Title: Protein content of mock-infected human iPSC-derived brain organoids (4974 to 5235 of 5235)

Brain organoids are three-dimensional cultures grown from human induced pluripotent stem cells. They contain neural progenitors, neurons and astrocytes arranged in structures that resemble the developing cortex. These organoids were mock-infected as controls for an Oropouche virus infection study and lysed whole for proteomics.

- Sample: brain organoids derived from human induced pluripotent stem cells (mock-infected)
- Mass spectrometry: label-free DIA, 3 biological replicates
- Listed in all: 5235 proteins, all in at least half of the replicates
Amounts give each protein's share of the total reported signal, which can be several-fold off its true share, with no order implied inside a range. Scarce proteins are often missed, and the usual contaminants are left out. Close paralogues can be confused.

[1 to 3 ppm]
ABL1 (Tyrosine-protein kinase ABL1); ADAM17 (Disintegrin and metalloproteinase domain-containing protein 17); ADAP1 (Arf-GAP with dual PH domain-containing protein 1); ADCK1 (AarF domain-containing protein kinase 1); ARHGEF9 (Rho guanine nucleotide exchange factor 9); ATG16L1 (Autophagy-related protein 16-1); ATXN3 (Ataxin-3); BANP (Protein BANP); BBS4 (BBSome complex member BBS4); BCL9L (B-cell CLL/lymphoma 9-like protein); C5orf22 (UPF0489 protein C5orf22); CASKIN1 (Caskin-1); CCDC177 (Coiled-coil domain-containing protein 177); CCDC8 (Coiled-coil domain-containing protein 8); CCDC86 (Coiled-coil domain-containing protein 86); CDC123 (Translation initiation factor eIF2 assembly protein); CELSR3 (Cadherin EGF LAG seven-pass G-type receptor 3).
CHML (Rab proteins geranylgeranyltransferase component A 2); CKAP2 (Cytoskeleton-associated protein 2); CLSTN3 (Calsyntenin-3); CRLF3 (Cytokine receptor-like factor 3); CTTNBP2 (Cortactin-binding protein 2); DENND5B (DENN domain-containing protein 5B); DHX8 (ATP-dependent RNA helicase DHX8); DLG4 (Disks large homolog 4); DMWD (Dystrophia myotonica WD repeat-containing protein); DOLPP1 (Dolichyldiphosphatase 1); DSN1 (Kinetochore-associated protein DSN1 homolog); EFS (Embryonal Fyn-associated substrate); ETNK1 (Ethanolamine kinase 1); EVL (Ena/VASP-like protein); EXOSC5 (Exosome complex component RRP46); EYA3 (Protein phosphatase EYA3); FAM8A1 (Protein FAM8A1).
FANCI (Fanconi anemia group I protein); FASTKD2 (FAST kinase domain-containing protein 2, mitochondrial); FLCN (Folliculin); GCC1 (GRIP and coiled-coil domain-containing protein 1); GIT2 (ARF GTPase-activating protein GIT2); GLE1 (mRNA export factor GLE1); GOLGA4 (Golgin subfamily A member 4); GPCPD1 (Glycerophosphocholine phosphodiesterase GPCPD1); GTF2E1 (General transcription factor IIE subunit 1); GTF2E2 (Transcription initiation factor IIE subunit beta); HDAC4 (Histone deacetylase 4); HEATR1 (HEAT repeat-containing protein 1); HECW2 (E3 ubiquitin-protein ligase HECW2); HMBOX1 (Homeobox-containing protein 1); IKBKB (Inhibitor of nuclear factor kappa-B kinase subunit beta); KDM5B (Lysine-specific demethylase 5B); KIAA0513 (Uncharacterized protein KIAA0513).
KIFC1 (Kinesin-like protein KIFC1); KLF12 (Krueppel-like factor 12); KLHDC4 (Kelch domain-containing protein 4); MAST1 (Microtubule-associated serine/threonine-protein kinase 1); MCM3AP (Germinal-center associated nuclear protein); MED14 (Mediator of RNA polymerase II transcription subunit 14); MINK1 (Misshapen-like kinase 1); MRPL28 (Large ribosomal subunit protein bL28m); MSL1 (Male-specific lethal 1 homolog); MTNAP1 (Mitochondrial nucleoid-associated protein 1); MTTP (Microsomal triglyceride transfer protein large subunit); NCOA6 (Nuclear receptor coactivator 6); NHSL1 (NHS-like protein 1); NSUN6 (tRNA (cytosine(72)-C(5))-methyltransferase NSUN6); NTHL1 (Endonuclease III-like protein 1); ODF2 (Outer dense fiber protein 2); ORC3 (Origin recognition complex subunit 3).
PCDHB2 (Protocadherin beta-2); PDCD7 (Programmed cell death protein 7); PGAP4 (GPI-N-acetylgalactosamine transferase PGAP4); PGS1 (CDP-diacylglycerol--glycerol-3-phosphate 3-phosphatidyltransferase, mitochondrial); PHAF1 (Phagosome assembly factor 1); PHF21A (PHD finger protein 21A); PHRF1 (PHD and RING finger domain-containing protein 1); PKP4 (Plakophilin-4); PLEKHG2 (Pleckstrin homology domain-containing family G member 2); PPP1R3D (Protein phosphatase 1 regulatory subunit 3D); PRKX (cAMP-dependent protein kinase catalytic subunit PRKX); PSRC1 (Proline/serine-rich coiled-coil protein 1); PUM2 (Pumilio homolog 2); PUS1 (Pseudouridylate synthase 1 homolog); RNGTT (mRNA-capping enzyme); ROBO2 (Roundabout homolog 2); RPS6KA4 (Ribosomal protein S6 kinase alpha-4).
SALL2 (Sal-like protein 2); SEMA4B (Semaphorin-4B); SHANK2 (SH3 and multiple ankyrin repeat domains protein 2); SIK3 (Serine/threonine-protein kinase SIK3); SIRT1 (NAD-dependent protein deacetylase sirtuin-1); SLC38A10 (Solute carrier family 38 member 10); SMC6 (Structural maintenance of chromosomes protein 6); SMG1 (Serine/threonine-protein kinase SMG1); SNX29 (Sorting nexin-29); SOWAHC (Ankyrin repeat domain-containing protein SOWAHC); SOX11 (Transcription factor SOX-11); SPAG1 (Sperm-associated antigen 1); SPRYD7 (SPRY domain-containing protein 7); SPTLC2 (Serine palmitoyltransferase 2); STK11IP (Serine/threonine-protein kinase 11-interacting protein); SUDS3 (Sin3 histone deacetylase corepressor complex component SDS3); TMPPE (Transmembrane protein with metallophosphoesterase domain).
TNFRSF10B (Tumor necrosis factor receptor superfamily member 10B); TRAPPC9 (Trafficking protein particle complex subunit 9); TRIM26 (Tripartite motif-containing protein 26); TRIM36 (E3 ubiquitin-protein ligase TRIM36); TRIP11 (Thyroid receptor-interacting protein 11); TUT7 (Terminal uridylyltransferase 7); UBAP2 (Ubiquitin-associated protein 2); UBE2F (NEDD8-conjugating enzyme UBE2F); UBR3 (E3 ubiquitin-protein ligase UBR3); UNC5C (Netrin receptor UNC5C); USP28 (Ubiquitin carboxyl-terminal hydrolase 28); VPS39 (Vam6/Vps39-like protein); WDCP (WD repeat and coiled-coil-containing protein); WDFY2 (WD repeat and FYVE domain-containing protein 2); WDR45B (WD repeat domain phosphoinositide-interacting protein 3); WDR46 (WD repeat-containing protein 46); XRCC4 (DNA repair protein XRCC4).
YEATS2 (YEATS domain-containing protein 2); YIPF6 (Protein YIPF6); YRDC (Threonylcarbamoyl-AMP synthase); ZBED1 (E3 SUMO-protein ligase ZBED1); ZFYVE1 (Zinc finger FYVE domain-containing protein 1); ZGPAT (Zinc finger CCCH-type with G patch domain-containing protein); ZNF330 (Zinc finger protein 330); ZNF687 (Zinc finger protein 687); ZNF830 (Zinc finger protein 830); ZNG1A/ZNG1B (Zinc-regulated GTPase metalloprotein activator 1A).

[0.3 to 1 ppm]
ABCA3 (Phospholipid-transporting ATPase ABCA3); ABLIM1 (Actin-binding LIM protein 1); ACBD6 (Acyl-CoA-binding domain-containing protein 6); ADAM9 (Disintegrin and metalloproteinase domain-containing protein 9); AGO3 (Protein argonaute-3); ANO8 (Anoctamin-8); ARFGEF2 (Brefeldin A-inhibited guanine nucleotide-exchange protein 2); ARHGAP32 (Rho GTPase-activating protein 32); ARHGAP39 (Rho GTPase-activating protein 39); ATG101 (Autophagy-related protein 101); BAZ1A (Bromodomain adjacent to zinc finger domain protein 1A); BLTP2 (Bridge-like lipid transfer protein family member 2); BMP7 (Bone morphogenetic protein 7); BTBD2 (BTB/POZ domain-containing protein 2); BUD23 (18S rRNA (guanine-N(7))-methyltransferase); C16orf87 (UPF0547 protein C16orf87); C19orf47 (Uncharacterized protein C19orf47); CACUL1 (CDK2-associated and cullin domain-containing protein 1); CAPG (Macrophage-capping protein); CASP9 (Caspase-9); CASZ1 (Zinc finger protein castor homolog 1); CBX4 (E3 SUMO-protein ligase CBX4); CCNYL1 (Cyclin-Y-like protein 1).
CDK12 (Cyclin-dependent kinase 12); CDYL (Chromodomain Y-like protein); CHEK1 (Serine/threonine-protein kinase Chk1); CHM (Rab proteins geranylgeranyltransferase component A 1); CHP1 (Calcineurin B homologous protein 1); CHTF18 (Chromosome transmission fidelity protein 18 homolog); CLIP3 (CAP-Gly domain-containing linker protein 3); CMTM4 (CKLF-like MARVEL transmembrane domain-containing protein 4); CNOT4 (CCR4-NOT transcription complex subunit 4); CNTNAP2 (Contactin-associated protein-like 2); CNTNAP3 (Contactin-associated protein-like 3); COQ5 (2-methoxy-6-polyprenyl-1,4-benzoquinol methylase, mitochondrial); DGKE (Diacylglycerol kinase epsilon); DGKZ (Diacylglycerol kinase zeta); DHX32 (Putative pre-mRNA-splicing factor ATP-dependent RNA helicase DHX32); DLG5 (Disks large homolog 5); DOCK4 (Dedicator of cytokinesis protein 4); DPP10 (Inactive dipeptidyl peptidase 10); DUS2 (tRNA-dihydrouridine(20) synthase [NAD(P)+]-like); EP300 (Histone acetyltransferase p300); FAAP100 (Fanconi anemia core complex-associated protein 100); FOXP4 (Forkhead box protein P4); FOXRED1 (FAD-dependent oxidoreductase domain-containing protein 1).
GPATCH8 (G patch domain-containing protein 8); GRB10 (Growth factor receptor-bound protein 10); GRIK2 (Glutamate receptor ionotropic, kainate 2); GXYLT1 (Glucoside xylosyltransferase 1); HACL1 (2-hydroxyacyl-CoA lyase 1); HAUS3 (HAUS augmin-like complex subunit 3); HOMEZ (Homeobox and leucine zipper protein Homez); HSD17B2 (17-beta-hydroxysteroid dehydrogenase type 2); IREB2 (Iron-responsive element-binding protein 2); IRS2 (Insulin receptor substrate 2); KANSL3 (KAT8 regulatory NSL complex subunit 3); KBTBD7 (Kelch repeat and BTB domain-containing protein 7); KDM3A (Lysine-specific demethylase 3A); KHDC4 (KH homology domain-containing protein 4); KIF1C (Kinesin-like protein KIF1C); KIN (DNA/RNA-binding protein KIN17); KLHL11 (Kelch-like protein 11); LONRF2 (LON peptidase N-terminal domain and RING finger protein 2); LPCAT4 (Lysophospholipid acyltransferase LPCAT4); MAGI3 (Membrane-associated guanylate kinase, WW and PDZ domain-containing protein 3); MAP4K3 (Mitogen-activated protein kinase kinase kinase kinase 3); MAU2 (MAU2 chromatid cohesion factor homolog); MCF2L (Guanine nucleotide exchange factor DBS).
MED15 (Mediator of RNA polymerase II transcription subunit 15); MEGF8 (Multiple epidermal growth factor-like domains protein 8); MEX3C (RNA-binding E3 ubiquitin-protein ligase MEX3C); MGRN1 (E3 ubiquitin-protein ligase MGRN1); MRM3 (rRNA methyltransferase 3, mitochondrial); MTM1 (Myotubularin); MTMR14 (Phosphatidylinositol-3,5-bisphosphate 3-phosphatase MTMR14); NAV2 (Neuron navigator 2); NCAPD3 (Condensin-2 complex subunit D3); NCKIPSD (NCK-interacting protein with SH3 domain); NEBL (Nebulette); NFKB2 (Nuclear factor NF-kappa-B p100 subunit); NHS (Actin remodeling regulator NHS); NOC3L (Nucleolar complex protein 3 homolog); NOP16 (Nucleolar protein 16); OPTN (Optineurin); OXSM (3-oxoacyl-[acyl-carrier-protein] synthase, mitochondrial); PANK1 (Pantothenate kinase 1); PAXIP1 (PAX-interacting protein 1); PDE10A (cAMP and cAMP-inhibited cGMP 3',5'-cyclic phosphodiesterase 10A); PEX1 (Peroxisomal ATPase PEX1); PHC1 (Polyhomeotic-like protein 1); POLR1B (DNA-directed RNA polymerase I subunit RPA2).
PPP1R9A (Neurabin-1); QSER1 (Glutamine and serine-rich protein 1); RAB38 (Ras-related protein Rab-38); RACGAP1 (Rac GTPase-activating protein 1); RAVER2 (Ribonucleoprotein PTB-binding 2); RBCK1 (RanBP-type and C3HC4-type zinc finger-containing protein 1); RICTOR (Rapamycin-insensitive companion of mTOR); RNASEH2B (Ribonuclease H2 subunit B); RNPC3 (RNA-binding region-containing protein 3); RTKN (Rhotekin); SAMD4B (Protein Smaug homolog 2); SETD2 (Histone-lysine N-methyltransferase SETD2); SH3PXD2A (SH3 and PX domain-containing protein 2A); SLC12A9 (Solute carrier family 12 member 9); SLC35E1 (Solute carrier family 35 member E1); SMARCAL1 (SWI/SNF-related matrix-associated actin-dependent regulator of chromatin subfamily A-like protein 1); SMARCD2 (SWI/SNF-related matrix-associated actin-dependent regulator of chromatin subfamily D member 2); SNX11 (Sorting nexin-11); SNX8 (Sorting nexin-8); SPEN (Msx2-interacting protein); SPHK2 (Sphingosine kinase 2); SYN3 (Synapsin-3); TBC1D1 (TBC1 domain family member 1).
TCP11L1 (T-complex protein 11-like protein 1); TJP2 (Tight junction protein 2); TJP3 (Tight junction protein ZO-3); TMEM63B (Mechanosensitive cation channel TMEM63B); TNRC6B (Trinucleotide repeat-containing gene 6B protein); TONSL (Tonsoku-like protein); TTC8 (Tetratricopeptide repeat protein 8); UACA (Uveal autoantigen with coiled-coil domains and ankyrin repeats); USP30 (Ubiquitin carboxyl-terminal hydrolase 30); USP40 (Ubiquitin carboxyl-terminal hydrolase 40); UTP6 (U3 small nucleolar RNA-associated protein 6 homolog); XKR7 (XK-related protein 7); YTHDC2 (3'-5' RNA helicase YTHDC2); ZEB1 (Zinc finger E-box-binding homeobox 1).

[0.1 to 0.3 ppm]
ANKRD13A (Ankyrin repeat domain-containing protein 13A); NUB1 (NEDD8 ultimate buster 1); SZT2 (KICSTOR complex protein SZT2).

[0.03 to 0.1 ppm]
SH2D3C (SH2 domain-containing protein 3C).